**Arginine restriction in mouse MBEC4 brain endothelial cells treated with the GCN2 inhibitor GCN2iB [1-197 of 591]**

Mouse MBEC4 brain capillary endothelial cells, a blood-brain barrier model, were grown in low-arginine or normal medium, both in the presence of GCN2iB. GCN2iB blocks GCN2 (EIF2AK4), the kinase that senses amino acid shortage and activates the transcription factor ATF4. This comparison shows which responses to arginine restriction still occur when that sensor is inhibited.

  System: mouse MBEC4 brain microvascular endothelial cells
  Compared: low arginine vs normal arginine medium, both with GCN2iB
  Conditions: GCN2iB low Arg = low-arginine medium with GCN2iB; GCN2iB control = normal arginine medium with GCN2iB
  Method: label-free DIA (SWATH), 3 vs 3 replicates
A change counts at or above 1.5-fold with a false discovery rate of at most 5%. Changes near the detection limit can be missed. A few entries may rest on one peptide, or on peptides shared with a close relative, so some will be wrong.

Of 5916 proteins compared, 287 were higher and 304 lower in “GCN2iB low Arg” than in “GCN2iB control”.

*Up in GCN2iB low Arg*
Plin2 (Perilipin-2) [P43883]: 5.3-fold, 3/3 agree; Timp3 (Metalloproteinase inhibitor 3) [P39876]: 4.6-fold, 3/3 agree; Rhob (Rho-related GTP-binding protein RhoB) [P62746]: 4.1-fold, 3/3 agree; Foxc2 (Forkhead box protein C2) [Q61850]: 3.1-fold, 3/3 agree; Rnd3 (Rho-related GTP-binding protein RhoE) [P61588]: 3-fold, 3/3 agree; Cebpb (CCAAT/enhancer-binding protein beta) [P28033]: 2.9-fold, 3/3 agree; Fosl2 (Fos-related antigen 2) [P47930]: 2.8-fold, 3/3 agree; Zfp36l1/Zfp36l2 (mRNA decay activator protein ZFP36L1) [P23950]: 2.8-fold, 3/3 agree; Sqstm1 (Sequestosome-1) [Q64337]: 2.8-fold, 3/3 agree; Tagln (Transgelin) [P37804]: 2.8-fold, 3/3 agree; Tfrc (Transferrin receptor protein 1) [Q62351]: 2.8-fold, 3/3 agree; Tceal8 (Transcription elongation factor A protein-like 8) [Q9CZY2]: 2.8-fold, 3/3 agree; Gtse1 (G2 and S phase-expressed protein 1) [Q8R080]: 2.7-fold, 3/3 agree; Ak6 (Adenylate kinase isoenzyme 6) [Q8VCP8]: 2.7-fold, 3/3 agree; Zfand3 (AN1-type zinc finger protein 3) [Q497H0]: 2.6-fold, 3/3 agree; Ulbp1 (UL16 binding protein 1) [Q8HWA3]: 2.5-fold, 3/3 agree; Ptgs2 (Prostaglandin G/H synthase 2) [Q05769]: 2.4-fold, 3/3 agree.
Yrdc (Threonylcarbamoyl-AMP synthase) [Q3U5F4]: 2.4-fold, 3/3 agree; Tnfrsf23 (Tumor necrosis factor receptor superfamily member 23) [Q9ER63]: 2.4-fold, 3/3 agree; Aamp (Angio-associated migratory protein) [Q3TJ22]: 2.4-fold, 3/3 agree; Epha2 (Ephrin type-A receptor 2) [Q03145]: 2.4-fold, 3/3 agree; Plpp3 (Phospholipid phosphatase 3) [Q99JY8]: 2.3-fold, 3/3 agree; Rbm38 (RNA-binding protein 38) [Q62176]: 2.3-fold, 3/3 agree; Tnfaip3 (Tumor necrosis factor alpha-induced protein 3) [Q60769]: 2.3-fold, 3/3 agree; Rrm2 (Ribonucleoside-diphosphate reductase subunit M2) [P11157]: 2.3-fold, 3/3 agree; Hsbp1 (Heat shock factor-binding protein 1) [Q9CQZ1]: 2.3-fold, 3/3 agree; Diaph3 (Protein diaphanous homolog 3) [Q9Z207]: 2.3-fold, 3/3 agree; Tpm2 (Tropomyosin beta chain) [P58774]: 2.3-fold, 3/3 agree; Nfkbia (NF-kappa-B inhibitor alpha) [Q9Z1E3]: 2.3-fold, 3/3 agree; Jun (Transcription factor Jun) [P05627]: 2.2-fold, 3/3 agree; Fosl1 (Fos-related antigen 1) [P48755]: 2.2-fold, 3/3 agree; Bcar1 (Breast cancer anti-estrogen resistance protein 1) [Q61140]: 2.2-fold, 3/3 agree; Ptp4a1 (Protein tyrosine phosphatase type IVA 1) [Q63739]: 2.2-fold, 3/3 agree; Ppp1r2 (Protein phosphatase inhibitor 2) [Q9DCL8]: 2.2-fold, 3/3 agree.
Marcksl1 (MARCKS-related protein) [P28667]: 2.2-fold, 3/3 agree; Tef (Thyrotroph embryonic factor) [Q9JLC6]: 2.1-fold, 3/3 agree; Tax1bp1 (Tax1-binding protein 1 homolog) [Q3UKC1]: 2.1-fold, 3/3 agree; Tacc3 (Transforming acidic coiled-coil-containing protein 3) [Q9JJ11]: 2.1-fold, 3/3 agree; Mafk (Transcription factor MafK) [Q61827]: 2.1-fold, 3/3 agree; Ccn1 (CCN family member 1) [P18406]: 2.1-fold, 3/3 agree; Slc7a6os (Probable RNA polymerase II nuclear localization protein SLC7A6OS) [Q7TPE5]: 2.1-fold, 3/3 agree; Hmga1 (High mobility group protein HMG-I/HMG-Y) [P17095]: 2-fold, 3/3 agree; Siva1 (Apoptosis regulatory protein Siva) [O54926]: 2-fold, 3/3 agree; Zc3h8 (Zinc finger CCCH domain-containing protein 8) [Q9JJ48]: 2-fold, 3/3 agree; Zyx (Zyxin) [Q62523]: 2-fold, 3/3 agree; Wdr43 (WD repeat-containing protein 43) [Q6ZQL4]: 2-fold, 3/3 agree; Nudt22 (Uridine diphosphate glucose pyrophosphatase NUDT22) [Q9DD16]: 2-fold, 3/3 agree; Junb (Transcription factor JunB) [P09450]: 2-fold, 3/3 agree; Utp4 (U3 small nucleolar RNA-associated protein 4 homolog) [Q8R2N2]: 2-fold, 3/3 agree; Mapk8ip3 (C-Jun-amino-terminal kinase-interacting protein 3) [Q9ESN9]: 2-fold, 3/3 agree; Txnl4a (Thioredoxin-like protein 4A) [P83877]: 2-fold, 3/3 agree.
Ccdc59 (Thyroid transcription factor 1-associated protein 26) [Q8R2N0]: 2-fold, 3/3 agree; Gmeb2 (Glucocorticoid modulatory element-binding protein 2) [P58929]: 1.9-fold, 3/3 agree; Ino80e (INO80 complex subunit E) [D3Z3H0]: 1.9-fold, 3/3 agree; Npm3 (Nucleoplasmin-3) [Q9CPP0]: 1.9-fold, 3/3 agree; Ankrd10 (Ankyrin repeat domain-containing protein 10) [Q99LW0]: 1.9-fold, 3/3 agree; Wdr75 (WD repeat-containing protein 75) [Q3U821]: 1.9-fold, 3/3 agree; Mttp (Microsomal triglyceride transfer protein large subunit) [O08601]: 1.9-fold, 3/3 agree; Riok3 (Serine/threonine-protein kinase RIO3) [Q9DBU3]: 1.9-fold, 3/3 agree; Prps1l1 (ribose-phosphate diphosphokinase) [Q8C5R8]: 1.9-fold, 3/3 agree; Nopchap1 (NOP protein chaperone 1) [Q9CX66]: 1.9-fold, 3/3 agree; Hmmr (Hyaluronan mediated motility receptor) [Q00547]: 1.9-fold, 3/3 agree; Cdc20 (Cell division cycle protein 20 homolog) [Q9JJ66]: 1.9-fold, 3/3 agree; Heatr1 (HEAT repeat-containing protein 1) [G3X9B1]: 1.9-fold, 3/3 agree; Fhl2 (Four and a half LIM domains protein 2) [O70433]: 1.9-fold, 3/3 agree; Esf1 (ESF1 homolog) [Q3V1V3]: 1.9-fold, 3/3 agree; Aebp2 (Zinc finger protein AEBP2) [Q9Z248]: 1.9-fold, 3/3 agree; Znrd2 (Protein ZNRD2) [P56873]: 1.9-fold, 3/3 agree.
Mustn1 (Musculoskeletal embryonic nuclear protein 1) [Q99JI1]: 1.9-fold, 3/3 agree; Wdr46 (WD repeat-containing protein 46) [Q9Z0H1]: 1.9-fold, 3/3 agree; Irs2 (Insulin receptor substrate 2) [P81122]: 1.9-fold, 3/3 agree; Leprot (Leptin receptor gene-related protein) [O89013]: 1.9-fold, 3/3 agree; Akap1 (A-kinase anchor protein 1, mitochondrial) [O08715]: 1.9-fold, 3/3 agree; Msh4 (MutS protein homolog 4) [Q99MT2]: 1.8-fold, 3/3 agree; Itm2c (Integral membrane protein 2C) [Q91VK4]: 1.8-fold, 2/2 agree; Tnfrsf10b (Tumor necrosis factor receptor superfamily member 10B) [Q9QZM4]: 1.8-fold, 3/3 agree; Ppm1g (Protein phosphatase 1G) [Q61074]: 1.8-fold, 3/3 agree; Slx9 (Ribosome biogenesis protein SLX9 homolog) [P58468]: 1.8-fold, 3/3 agree; Axl (Tyrosine-protein kinase receptor UFO) [Q00993]: 1.8-fold, 3/3 agree; Ddx49 (Probable ATP-dependent RNA helicase DDX49) [Q4FZF3]: 1.8-fold, 3/3 agree; Ddx21 (Nucleolar RNA helicase 2) [Q9JIK5]: 1.8-fold, 3/3 agree; Rassf1 (Ras association domain-containing protein 1) [Q99MK9]: 1.8-fold, 3/3 agree; Dcaf13 (DDB1- and CUL4-associated factor 13) [Q6PAC3]: 1.8-fold, 3/3 agree; Yy1 (Transcriptional repressor protein YY1) [Q00899]: 1.8-fold, 3/3 agree; Itga6 (Integrin alpha-6) [Q61739]: 1.8-fold, 3/3 agree.
Lyar (Cell growth-regulating nucleolar protein) [Q08288]: 1.8-fold, 3/3 agree; Opa3 (Optic atrophy 3 protein homolog) [Q505D7]: 1.8-fold, 3/3 agree; Tpt1 (Translationally-controlled tumor protein) [P63028]: 1.8-fold, 3/3 agree; Otud5 (OTU domain-containing protein 5) [Q3U2S4]: 1.8-fold, 3/3 agree; Pdzd11 (PDZ domain-containing protein 11) [Q9CZG9]: 1.8-fold, 3/3 agree; Pip5k1c/Pip5k1a (Phosphatidylinositol 4-phosphate 5-kinase type-1 gamma) [O70161]: 1.8-fold, 3/3 agree; Nol11 (Nucleolar protein 11) [Q8BJW5]: 1.8-fold, 3/3 agree; Selenot (Thioredoxin reductase-like selenoprotein T) [P62342]: 1.8-fold, 3/3 agree; Utp11 (Probable U3 small nucleolar RNA-associated protein 11) [Q9CZJ1]: 1.8-fold, 3/3 agree; Dtymk (Thymidylate kinase) [P97930]: 1.8-fold, 3/3 agree; Basp1 (Brain acid soluble protein 1) [Q91XV3]: 1.8-fold, 3/3 agree.

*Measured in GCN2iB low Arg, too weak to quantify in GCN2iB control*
Maff (Transcription factor MafF) [O54791]: 3/3 replicates.

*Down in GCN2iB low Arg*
Tk1 (Thymidine kinase, cytosolic) [P04184]: 4.6-fold, 3/3 agree; Cdkn2a (Tumor suppressor ARF) [Q64364]: 4.4-fold, 3/3 agree; Tm7sf3 (Transmembrane 7 superfamily member 3) [Q9CRG1]: 4-fold, 2/2 agree; Rrm1 (Ribonucleoside-diphosphate reductase large subunit) [P07742]: 3.8-fold, 3/3 agree; R3hdm4 (R3H domain-containing protein 4) [Q4VBF2]: 3.6-fold, 2/2 agree; Ifitm2 (Interferon-induced transmembrane protein 2) [Q99J93]: 2.9-fold, 3/3 agree; Armcx2 (Armadillo repeat-containing X-linked protein 2) [Q6A058]: 2.7-fold, 3/3 agree; Ptgfrn (Prostaglandin F2 receptor negative regulator) [Q9WV91]: 2.7-fold, 3/3 agree; Hoxb9 (Homeobox protein Hox-B9) [P20615]: 2.7-fold, 2/2 agree; Ifi35 (Interferon-induced 35 kDa protein homolog) [Q9D8C4]: 2.6-fold, 3/3 agree; Pld3 (5'-3' exonuclease PLD3) [O35405]: 2.6-fold, 3/3 agree; Dync2li1 (Cytoplasmic dynein 2 light intermediate chain 1) [Q8K0T2]: 2.5-fold, 3/3 agree; Ttyh3 (Protein tweety homolog 3) [Q6P5F7]: 2.5-fold, 2/2 agree; Nusap1 (Nucleolar and spindle-associated protein 1) [Q9ERH4]: 2.5-fold, 3/3 agree; Slc4a2 (Anion exchange protein 2) [P13808]: 2.5-fold, 3/3 agree; Lonp2 (Lon protease homolog 2, peroxisomal) [Q9DBN5]: 2.5-fold, 3/3 agree; Lgals9 (Galectin-9) [O08573]: 2.5-fold, 3/3 agree; AW551984 (Expressed sequence AW551984) [Q8BGF0]: 2.4-fold, 3/3 agree; Tdg (G/T mismatch-specific thymine DNA glycosylase) [P56581]: 2.4-fold, 3/3 agree; Tapbp (Tapasin) [Q9R233]: 2.4-fold, 3/3 agree; Pcolce (Procollagen C-endopeptidase enhancer 1) [Q61398]: 2.4-fold, 3/3 agree; Aarsd1 (Alanyl-tRNA editing protein Aarsd1) [Q3THG9]: 2.4-fold, 3/3 agree; Maged2 (MAGE family member D2) [Q9ER67]: 2.3-fold, 2/2 agree.
Apbb1 (Amyloid beta precursor protein binding family B member 1) [Q9QXJ1]: 2.3-fold, 3/3 agree; Bcl7c (B-cell CLL/lymphoma 7 protein family member C) [O08664]: 2.3-fold, 3/3 agree; Acsf2 (Medium-chain acyl-CoA ligase ACSF2, mitochondrial) [Q8VCW8]: 2.3-fold, 3/3 agree; Ifitm3/Ifitm2 (Interferon-induced transmembrane protein 3) [Q9CQW9]: 2.3-fold, 3/3 agree; Cdkn1b (Cyclin-dependent kinase inhibitor 1B) [P46414]: 2.3-fold, 3/3 agree; Adi1 (Acireductone dioxygenase) [Q99JT9]: 2.3-fold, 3/3 agree; Lysmd1 (LysM and putative peptidoglycan-binding domain-containing protein 1) [Q9D0E3]: 2.3-fold, 3/3 agree; Coro1a (Coronin-1A) [O89053]: 2.3-fold, 2/2 agree; Cyp4f16 (Cytochrome P450 CYP4F16) [Q99N17]: 2.3-fold, 2/2 agree; Siae (Sialate O-acetylesterase) [P70665]: 2.2-fold, 3/3 agree; Acy3 (N-acyl-aromatic-L-amino acid amidohydrolase (carboxylate-forming)) [Q91XE4]: 2.2-fold, 2/2 agree; Arrdc1 (Arrestin domain-containing protein 1) [Q99KN1]: 2.2-fold, 2/2 agree; Arl6ip4 (ADP-ribosylation factor-like protein 6-interacting protein 4) [Q9JM93]: 2.2-fold, 3/3 agree; Kct2 (Keratinocyte-associated transmembrane protein 2) [Q8K201]: 2.2-fold, 3/3 agree; Gm2a (Ganglioside GM2 activator) [Q60648]: 2.2-fold, 3/3 agree; Arsa (Arylsulfatase A) [P50428]: 2.2-fold, 3/3 agree; H2-Q2 (Histocompatibility 2, Q region locus 2) [Q4KN81]: 2.1-fold, 3/3 agree; Ptcd1 (Pentatricopeptide repeat-containing protein 1, mitochondrial) [Q8C2E4]: 2.1-fold, 3/3 agree; Grsf1 (G-rich sequence factor 1) [Q8C5Q4]: 2.1-fold, 3/3 agree; Dcaf8 (DDB1- and CUL4-associated factor 8) [Q8N7N5]: 2.1-fold, 3/3 agree; Ltbp3 (Latent-transforming growth factor beta-binding protein 3) [Q61810]: 2.1-fold, 3/3 agree; Pomp (Proteasome maturation protein) [Q9CQT5]: 2.1-fold, 3/3 agree; Tns2 (Tensin-2) [Q8CGB6]: 2.1-fold, 3/3 agree.
Pradc1 (Protease-associated domain-containing protein 1) [Q9D9N8]: 2.1-fold, 3/3 agree; Ift140 (Intraflagellar transport protein 140 homolog) [E9PY46]: 2-fold, 2/2 agree; Enpp5 (Ectonucleotide pyrophosphatase/phosphodiesterase family member 5) [Q9EQG7]: 2-fold, 3/3 agree; Gm55359 (Predicted gene, 55359) [A0A2I3BQS8]: 2-fold, 3/3 agree; Fbxo22 (F-box only protein 22) [Q78JE5]: 2-fold, 3/3 agree; B2m (Beta-2-microglobulin) [P01887]: 2-fold, 3/3 agree; Psmb10 (Proteasome subunit beta type-10) [O35955]: 2-fold, 3/3 agree; Fut11 (GDP-fucose protein O-fucosyltransferase 4) [Q8BHC9]: 2-fold, 3/3 agree; Gmip (GEM-interacting protein) [Q6PGG2]: 1.9-fold, 3/3 agree; Mmut (Methylmalonyl-CoA mutase, mitochondrial) [P16332]: 1.9-fold, 3/3 agree; Itgb7/Itgb2 (Integrin beta-7) [P26011]: 1.9-fold, 3/3 agree; Sumf1 (Formylglycine-generating enzyme) [Q8R0F3]: 1.9-fold, 3/3 agree; Tatdn3 (Putative deoxyribonuclease TATDN3) [Q3U1C6]: 1.9-fold, 3/3 agree; Tm9sf1 (Transmembrane 9 superfamily member 1) [Q9DBU0]: 1.9-fold, 3/3 agree; Il6st (Interleukin-6 receptor subunit beta) [Q00560]: 1.9-fold, 2/2 agree; Tcf19 (Transcription factor 19-like protein) [Q99KJ5]: 1.9-fold, 3/3 agree; Isca1 (Iron-sulfur cluster assembly 1 homolog, mitochondrial) [Q9D924]: 1.9-fold, 3/3 agree; Isca2 (Iron-sulfur cluster assembly 2 homolog, mitochondrial) [Q9DCB8]: 1.9-fold, 2/2 agree; Mlf2 (Myeloid leukemia factor 2) [Q99KX1]: 1.9-fold, 3/3 agree; Cul7 (Cullin-7) [Q8VE73]: 1.9-fold, 3/3 agree; Papolg (Poly(A) polymerase gamma) [Q6PCL9]: 1.9-fold, 3/3 agree; Pank2 (Pantothenate kinase 2, mitochondrial) [Q7M753]: 1.9-fold, 3/3 agree; Slc49a4 (Solute carrier family 49 member 4) [Q8BFQ6]: 1.9-fold, 3/3 agree.
Itgb5 (Integrin beta-5) [O70309]: 1.9-fold, 3/3 agree; Lcmt1 (Leucine carboxyl methyltransferase 1) [A2RTH5]: 1.9-fold, 3/3 agree; Rigi (Antiviral innate immune response receptor RIG-I) [Q6Q899]: 1.9-fold, 3/3 agree; Sts (Steryl-sulfatase) [P50427]: 1.9-fold, 3/3 agree; Hexb (Beta-hexosaminidase subunit beta) [P20060]: 1.9-fold, 3/3 agree; Vwa5a (von Willebrand factor A domain-containing protein 5A) [Q99KC8]: 1.9-fold, 3/3 agree; Gstm1 (Glutathione S-transferase Mu 1) [P10649]: 1.8-fold, 3/3 agree; Fbxo6 (F-box only protein 6) [Q9QZN4]: 1.8-fold, 3/3 agree; Ddah2 (Putative hydrolase DDAH2) [Q99LD8]: 1.8-fold, 3/3 agree; Pdp2 ([Pyruvate dehydrogenase [acetyl-transferring]]-phosphatase 2, mitochondrial) [Q504M2]: 1.8-fold, 2/2 agree; Isg15 (Ubiquitin-like protein ISG15) [Q64339]: 1.8-fold, 3/3 agree; Hexa (Beta-hexosaminidase subunit alpha) [P29416]: 1.8-fold, 3/3 agree; Lgmn (Legumain) [O89017]: 1.8-fold, 3/3 agree; Cbx8 (Chromobox protein homolog 8) [Q9QXV1]: 1.8-fold, 3/3 agree; Naga (Alpha-N-acetylgalactosaminidase) [Q9QWR8]: 1.8-fold, 3/3 agree; Chchd2 (Coiled-coil-helix-coiled-coil-helix domain-containing protein 2) [Q9D1L0]: 1.8-fold, 3/3 agree; Sdf4 (45 kDa calcium-binding protein) [Q61112]: 1.8-fold, 3/3 agree; Sipa1 (Signal-induced proliferation-associated protein 1) [P46062]: 1.8-fold, 3/3 agree; Pitpnm1 (Membrane-associated phosphatidylinositol transfer protein 1) [O35954]: 1.8-fold, 3/3 agree; Ap5z1 (AP-5 complex subunit zeta-1) [Q3U829]: 1.8-fold, 2/2 agree; Lrig1 (Leucine-rich repeats and immunoglobulin-like domains protein 1) [P70193]: 1.8-fold, 3/3 agree; Cbr2 (Carbonyl reductase [NADPH] 2) [P08074]: 1.8-fold, 3/3 agree; Ppt2 (Lysosomal thioesterase PPT2) [O35448]: 1.8-fold, 3/3 agree.
Yipf4 (Protein YIPF4) [Q8C407]: 1.8-fold, 3/3 agree; Ndrg3 (Protein NDRG3) [Q9QYF9]: 1.8-fold, 3/3 agree; Dnmt1 (DNA (cytosine-5)-methyltransferase 1) [P13864]: 1.8-fold, 3/3 agree; Ccny (Cyclin-Y) [Q8BGU5]: 1.8-fold, 2/2 agree; Antkmt (Adenine nucleotide translocase lysine N-methyltransferase) [Q501J2]: 1.8-fold, 2/2 agree.

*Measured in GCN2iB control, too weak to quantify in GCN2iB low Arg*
Scd2 (Stearoyl-CoA desaturase 2) [P13011]: 3/3 replicates; Gatc (Glutamyl-tRNA(Gln) amidotransferase subunit C, mitochondrial) [Q8CBY0]: 3/3 replicates; Armcx1 (Armadillo repeat-containing X-linked protein 1) [Q9CX83]: 3/3 replicates.

Perilipin-2, TIMP3, RhoB, RhoE, C/EBP-beta and Fos-related antigen 2 rise under arginine restriction even with GCN2 blocked, so these responses do not appear to need GCN2 activity. Thymidine kinase 1, ribonucleotide reductase M1 and Nusap1 fall, while ribonucleotide reductase M2 rises; p16/ARF (Cdkn2a) and p27 (Cdkn1b) also fall.